# Gossypium hirsutum LOC107898859 (Glutamine synthetase)

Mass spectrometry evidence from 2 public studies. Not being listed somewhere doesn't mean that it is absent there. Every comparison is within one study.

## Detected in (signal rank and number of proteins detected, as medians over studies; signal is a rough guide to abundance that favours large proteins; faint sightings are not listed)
• pollen, tetrad stage | #270 of 4400 (1 study)
• pollen, uninucleate microspore stage | #350 of 4400 (1 study)
• mature pollen | #520 of 4400 (1 study)
• leaf | #430 of 3000 (1 study)
• pollen, binucleate microspore stage | #630 of 4500 (1 study)
• anther | #710 of 3100 (1 study)
• pollen | #540 of 810 (1 study)